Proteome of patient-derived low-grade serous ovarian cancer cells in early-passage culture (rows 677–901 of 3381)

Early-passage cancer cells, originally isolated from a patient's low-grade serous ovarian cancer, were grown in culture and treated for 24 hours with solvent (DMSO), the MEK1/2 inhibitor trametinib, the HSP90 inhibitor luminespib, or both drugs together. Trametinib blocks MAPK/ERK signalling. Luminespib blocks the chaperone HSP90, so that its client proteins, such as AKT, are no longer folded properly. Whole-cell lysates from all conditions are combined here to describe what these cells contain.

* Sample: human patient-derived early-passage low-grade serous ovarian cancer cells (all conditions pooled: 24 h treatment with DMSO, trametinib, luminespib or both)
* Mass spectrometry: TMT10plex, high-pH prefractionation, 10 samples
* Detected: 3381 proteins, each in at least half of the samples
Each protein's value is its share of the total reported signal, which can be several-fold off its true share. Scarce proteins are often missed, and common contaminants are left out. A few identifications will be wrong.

WDR11 (WD repeat-containing protein 11): 270 ppm; ASCC3 (Activating signal cointegrator 1 complex subunit 3): 270 ppm; GRHPR (Glyoxylate reductase/hydroxypyruvate reductase): 270 ppm; RPL38 (Large ribosomal subunit protein eL38): 270 ppm; SCRN1 (Secernin-1): 270 ppm; GALE (UDP-glucose 4-epimerase): 270 ppm; DST (Dystonin): 270 ppm; GDA (Guanine deaminase): 270 ppm; HNRNPK (Heterogeneous nuclear ribonucleoprotein K): 270 ppm; GET3 (ATPase GET3): 270 ppm; WDR36 (WD repeat-containing protein 36): 270 ppm; SCCPDH (Saccharopine dehydrogenase-like oxidoreductase): 270 ppm; NUP107 (Nuclear pore complex protein Nup107): 270 ppm; NUP188 (Nucleoporin NUP188): 270 ppm; CTTN (Src substrate cortactin): 270 ppm; DDX18 (ATP-dependent RNA helicase DDX18): 270 ppm; SEC22B (Vesicle-trafficking protein SEC22b): 260 ppm; RCC2 (Protein RCC2): 260 ppm; PIK3R4 (Phosphoinositide 3-kinase regulatory subunit 4): 260 ppm; TIPRL (TIP41-like protein): 260 ppm; SEC16A (Protein transport protein Sec16A): 260 ppm; TBL3 (Transducin beta-like protein 3): 260 ppm; CMSS1 (Protein CMSS1): 260 ppm; ME2 (NAD-dependent malic enzyme, mitochondrial): 260 ppm; TRIP12 (E3 ubiquitin-protein ligase TRIP12): 260 ppm; LUC7L3 (Luc7-like protein 3): 260 ppm; TMEM33 (Transmembrane protein 33): 260 ppm; TSR1 (Pre-rRNA-processing protein TSR1 homolog): 260 ppm; ATAD3B (ATPase family AAA domain-containing protein 3B): 260 ppm; CLUH (Clustered mitochondria protein homolog): 260 ppm.
PRPF40A (Pre-mRNA-processing factor 40 homolog A): 260 ppm; GSK3B (Glycogen synthase kinase-3 beta): 260 ppm; SRSF2 (Serine/arginine-rich splicing factor 2): 260 ppm; USP39 (Ubiquitin carboxyl-terminal hydrolase 39): 260 ppm; NUP98 (Nuclear pore complex protein Nup98-Nup96): 260 ppm; SART1 (U4/U6.U5 tri-snRNP-associated protein 1): 260 ppm; TWF2 (Twinfilin-2): 260 ppm; ATP5MF (ATP synthase F(0) complex subunit f, mitochondrial): 260 ppm; RAP2B (Ras-related protein Rap-2b): 260 ppm; FANCI (Fanconi anemia group I protein): 260 ppm; SCFD1 (Sec1 family domain-containing protein 1): 260 ppm; GALNT3 (Polypeptide N-acetylgalactosaminyltransferase 3): 260 ppm; HMBS (Porphobilinogen deaminase): 260 ppm; RPS10/RPS10P5 (Small ribosomal subunit protein eS10): 250 ppm; PPP1R7 (Protein phosphatase 1 regulatory subunit 7): 250 ppm; DERL1 (Derlin-1): 250 ppm; SARS1 (Serine--tRNA ligase, cytoplasmic): 250 ppm; ICAM1 (Intercellular adhesion molecule 1): 250 ppm; APEH (Acylamino-acid-releasing enzyme): 250 ppm; CTNNB1 (Catenin beta-1): 250 ppm; SLC25A1 (Tricarboxylate transport protein, mitochondrial): 250 ppm; CYFIP1 (Cytoplasmic FMR1-interacting protein 1): 250 ppm; CBX3 (Chromobox protein homolog 3): 250 ppm; HYOU1 (Hypoxia up-regulated protein 1): 250 ppm; TNPO3 (Transportin-3): 250 ppm; SURF4 (Surfeit locus protein 4): 250 ppm; CSNK2A1/CSNK2A3 (Casein kinase II subunit alpha): 250 ppm; RRM2B (Ribonucleoside-diphosphate reductase subunit M2 B): 250 ppm; ANLN (Anillin): 250 ppm; RASA1 (Ras GTPase-activating protein 1): 250 ppm.
SEPTIN9 (Septin-9): 250 ppm; GBE1 (1,4-alpha-glucan-branching enzyme): 250 ppm; AP2M1 (AP-2 complex subunit mu): 250 ppm; NDUFS1 (NADH-ubiquinone oxidoreductase 75 kDa subunit, mitochondrial): 250 ppm; SMCHD1 (Structural maintenance of chromosomes flexible hinge domain-containing protein 1): 250 ppm; RAB3GAP1 (Rab3 GTPase-activating protein catalytic subunit): 250 ppm; SNRPF (Small nuclear ribonucleoprotein F): 250 ppm; MOGS (Mannosyl-oligosaccharide glucosidase): 250 ppm; NUP85 (Nuclear pore complex protein Nup85): 250 ppm; USP47 (Ubiquitin carboxyl-terminal hydrolase 47): 240 ppm; SSB (Lupus La protein): 240 ppm; H2BC13/H2BC14/H2BC15/… (Histone H2B type 1-L): 240 ppm; UQCRC2 (Cytochrome b-c1 complex subunit 2, mitochondrial): 240 ppm; PSMC5 (26S proteasome regulatory subunit 8): 240 ppm; RAB8A/RAB8B (Ras-related protein Rab-8A): 240 ppm; SFN (14-3-3 protein sigma): 240 ppm; KNTC1 (Kinetochore-associated protein 1): 240 ppm; SAMD9 (Sterile alpha motif domain-containing protein 9): 240 ppm; SUCLA2 (Succinate--CoA ligase [ADP-forming] subunit beta, mitochondrial): 240 ppm; CUL3 (Cullin-3): 240 ppm; RAB18 (Ras-related protein Rab-18): 240 ppm; MGST3 (Glutathione S-transferase 3, mitochondrial): 240 ppm; PUM3 (Pumilio homolog 3): 240 ppm; AGL (Glycogen debranching enzyme): 240 ppm; MAP1B (Microtubule-associated protein 1B): 240 ppm; EIF4A2 (Eukaryotic initiation factor 4A-II): 240 ppm; TM9SF4 (Transmembrane 9 superfamily member 4): 240 ppm; BOP1 (Ribosome biogenesis protein BOP1): 240 ppm; SLC44A2 (Choline transporter-like protein 2): 240 ppm; TPI1 (Triosephosphate isomerase): 240 ppm.
KPNA4 (Importin subunit alpha-3): 230 ppm; RPS27/RPS27L (Small ribosomal subunit protein eS27): 230 ppm; NOC2L (Nucleolar complex protein 2 homolog): 230 ppm; ANP32E (Acidic leucine-rich nuclear phosphoprotein 32 family member E): 230 ppm; TUBGCP3 (Gamma-tubulin complex component 3): 230 ppm; NUMA1 (Nuclear mitotic apparatus protein 1): 230 ppm; SF3A1 (Splicing factor 3A subunit 1): 230 ppm; ERAP1 (Endoplasmic reticulum aminopeptidase 1): 230 ppm; EIF2B1 (Translation initiation factor eIF2B subunit alpha): 230 ppm; RB1 (Retinoblastoma-associated protein): 230 ppm; IMPDH1 (Inosine-5'-monophosphate dehydrogenase 1): 230 ppm; RPL14 (Large ribosomal subunit protein eL14): 230 ppm; MYO1D (Unconventional myosin-Id): 230 ppm; UBA2 (SUMO-activating enzyme subunit 2): 230 ppm; OSBPL3 (Oxysterol-binding protein-related protein 3): 230 ppm; OGA (Protein O-GlcNAcase): 230 ppm; HK2 (Hexokinase-2): 230 ppm; PDS5B (Sister chromatid cohesion protein PDS5 homolog B): 230 ppm; OTUB1 (Ubiquitin thioesterase OTUB1): 230 ppm; UQCRC1 (Cytochrome b-c1 complex subunit 1, mitochondrial): 230 ppm; FARSA (Phenylalanine--tRNA ligase alpha subunit): 230 ppm; GPD2 (Glycerol-3-phosphate dehydrogenase, mitochondrial): 230 ppm; RPSA (Small ribosomal subunit protein uS2): 230 ppm; UGDH (UDP-glucose 6-dehydrogenase): 230 ppm; GGCT (Gamma-glutamylcyclotransferase): 230 ppm; USO1 (General vesicular transport factor p115): 220 ppm; TMEM43 (Transmembrane protein 43): 220 ppm; PSMD8 (26S proteasome non-ATPase regulatory subunit 8): 220 ppm; MCCC2 (Methylcrotonoyl-CoA carboxylase beta chain, mitochondrial): 220 ppm; COASY (Bifunctional coenzyme A synthase): 220 ppm.
TECR (Very-long-chain enoyl-CoA reductase): 220 ppm; PHGDH (D-3-phosphoglycerate dehydrogenase): 220 ppm; SHMT1 (Serine hydroxymethyltransferase, cytosolic): 220 ppm; ARHGEF1 (Rho guanine nucleotide exchange factor 1): 220 ppm; DDX5 (Probable ATP-dependent RNA helicase DDX5): 220 ppm; GNB1 (Guanine nucleotide-binding protein G(I)/G(S)/G(T) subunit beta-1): 220 ppm; SYMPK (Symplekin): 220 ppm; CPSF7 (Cleavage and polyadenylation specificity factor subunit 7): 220 ppm; DNAJC10 (DnaJ homolog subfamily C member 10): 220 ppm; PSMA2 (Proteasome subunit alpha type-2): 220 ppm; ADK (Adenosine kinase): 220 ppm; PSME4 (Proteasome activator complex subunit 4): 220 ppm; RAD50 (DNA repair protein RAD50): 220 ppm; EPHX1 (Epoxide hydrolase 1): 220 ppm; PABPC1/PABPC3 (Polyadenylate-binding protein 1): 220 ppm; SMARCA4 (SWI/SNF-related matrix-associated actin-dependent regulator of chromatin subfamily A member 4): 220 ppm; THOC2 (THO complex subunit 2): 210 ppm; ATP6V1H (V-type proton ATPase subunit H): 210 ppm; CUL5 (Cullin-5): 210 ppm; CUL2 (Cullin-2): 210 ppm; TBC1D2 (TBC1 domain family member 2A): 210 ppm; BCAP31 (B-cell receptor-associated protein 31): 210 ppm; KRT19 (Keratin, type I cytoskeletal 19): 210 ppm; SLC25A10 (Mitochondrial dicarboxylate carrier): 210 ppm; DPP9 (Dipeptidyl peptidase 9): 210 ppm; CDC42BPB (Serine/threonine-protein kinase MRCK beta): 210 ppm; CERS2 (Ceramide synthase 2): 210 ppm; BUB3 (Mitotic checkpoint protein BUB3): 210 ppm; LSM2 (U6 snRNA-associated Sm-like protein LSm2): 210 ppm; ATP5F1C (ATP synthase F(1) complex subunit gamma, mitochondrial): 210 ppm.
SRSF7 (Serine/arginine-rich splicing factor 7): 210 ppm; BSG (Basigin): 210 ppm; RPL7A (Large ribosomal subunit protein eL8): 210 ppm; ATP5MG (ATP synthase F(0) complex subunit g, mitochondrial): 210 ppm; DIMT1 (Dimethyladenosine transferase): 210 ppm; DECR1 (2,4-dienoyl-CoA reductase [(3E)-enoyl-CoA-producing], mitochondrial): 210 ppm; SLC3A2 (Amino acid transporter heavy chain SLC3A2): 210 ppm; PIK3C2A (Phosphatidylinositol 4-phosphate 3-kinase C2 domain-containing subunit alpha): 210 ppm; ILF3 (Interleukin enhancer-binding factor 3): 210 ppm; TMED7 (Transmembrane emp24 domain-containing protein 7): 210 ppm; ATXN10 (Ataxin-10): 210 ppm; PCBP2 (Poly(rC)-binding protein 2): 210 ppm; ABR (Active breakpoint cluster region-related protein): 210 ppm; ELOB (Elongin-B): 210 ppm; NONO (Non-POU domain-containing octamer-binding protein): 210 ppm; SMU1 (WD40 repeat-containing protein SMU1): 210 ppm; STT3A (Dolichyl-diphosphooligosaccharide--protein glycosyltransferase subunit STT3A): 210 ppm; ITCH (E3 ubiquitin-protein ligase Itchy homolog): 210 ppm; AIFM1 (Apoptosis-inducing factor 1, mitochondrial): 200 ppm; PFKL (ATP-dependent 6-phosphofructokinase, liver type): 200 ppm; GTF3C1 (General transcription factor 3C polypeptide 1): 200 ppm; VAV2 (Guanine nucleotide exchange factor VAV2): 200 ppm; DLAT (Dihydrolipoyllysine-residue acetyltransferase component of pyruvate dehydrogenase complex, mitochondrial): 200 ppm; NXF1 (Nuclear RNA export factor 1): 200 ppm; PSMB6 (Proteasome subunit beta type-6): 200 ppm; SGPL1 (Sphingosine-1-phosphate lyase 1): 200 ppm; VAPA (Vesicle-associated membrane protein-associated protein A): 200 ppm; PTGR1 (Prostaglandin reductase 1): 200 ppm; THOP1 (Thimet oligopeptidase): 200 ppm; NUTF2 (Nuclear transport factor 2): 200 ppm.
GBF1 (Golgi-specific brefeldin A-resistance guanine nucleotide exchange factor 1): 200 ppm; ATP2C1 (Calcium-transporting ATPase type 2C member 1): 200 ppm; UNC45A (Protein unc-45 homolog A): 200 ppm; CDC73 (Parafibromin): 200 ppm; RAP1GDS1 (Rap1 GTPase-GDP dissociation stimulator 1): 200 ppm; PWP2 (Periodic tryptophan protein 2 homolog): 200 ppm; MTHFD1L (Monofunctional C1-tetrahydrofolate synthase, mitochondrial): 200 ppm; AKR1A1 (Aldo-keto reductase family 1 member A1): 200 ppm; PCBP1 (Poly(rC)-binding protein 1): 200 ppm; NSUN2 (RNA cytosine C(5)-methyltransferase NSUN2): 200 ppm; PPP4C (Serine/threonine-protein phosphatase 4 catalytic subunit): 200 ppm; POFUT1 (GDP-fucose protein O-fucosyltransferase 1): 200 ppm; MCMBP (Mini-chromosome maintenance complex-binding protein): 190 ppm; EBNA1BP2 (Probable rRNA-processing protein EBP2): 190 ppm; CYC1 (Cytochrome c1, heme protein, mitochondrial): 190 ppm; WDR5 (WD repeat-containing protein 5): 190 ppm; TBCD (Tubulin-specific chaperone D): 190 ppm; SEC23IP (SEC23-interacting protein): 190 ppm; CCAR2 (Cell cycle and apoptosis regulator protein 2): 190 ppm; AP1M2 (AP-1 complex subunit mu-2): 190 ppm; SRSF10/SRSF12 (Serine/arginine-rich splicing factor 10): 190 ppm; EIF2AK2 (Interferon-induced, double-stranded RNA-activated protein kinase): 190 ppm; HELLS (Lymphoid-specific helicase): 190 ppm; BROX (BRO1 domain-containing protein BROX): 190 ppm; PSMB7 (Proteasome subunit beta type-7): 190 ppm; RPF2 (Ribosome production factor 2 homolog): 190 ppm; DRG1 (Developmentally-regulated GTP-binding protein 1): 190 ppm; CRABP2 (Cellular retinoic acid-binding protein 2): 190 ppm; TES (Testin): 190 ppm; CSTF3 (Cleavage stimulation factor subunit 3): 190 ppm.
CKAP4 (Cytoskeleton-associated protein 4): 190 ppm; GEMIN5 (Gem-associated protein 5): 190 ppm; SUGP2 (SURP and G-patch domain-containing protein 2): 190 ppm; XPOT (Exportin-T): 190 ppm; ARHGAP1 (Rho GTPase-activating protein 1): 190 ppm; RASA2 (Ras GTPase-activating protein 2): 190 ppm; UCHL3 (Ubiquitin carboxyl-terminal hydrolase isozyme L3): 190 ppm; ARF5 (ADP-ribosylation factor 5): 190 ppm; ARPC1B (Actin-related protein 2/3 complex subunit 1B): 190 ppm; ERGIC2 (Endoplasmic reticulum-Golgi intermediate compartment protein 2): 190 ppm; NOC4L (Nucleolar complex protein 4 homolog): 190 ppm; GDI1 (Rab GDP dissociation inhibitor alpha): 190 ppm; LCN2 (Neutrophil gelatinase-associated lipocalin): 190 ppm; PPP2R1B (Serine/threonine-protein phosphatase 2A 65 kDa regulatory subunit A beta isoform): 190 ppm; PRMT3 (Protein arginine N-methyltransferase 3): 190 ppm.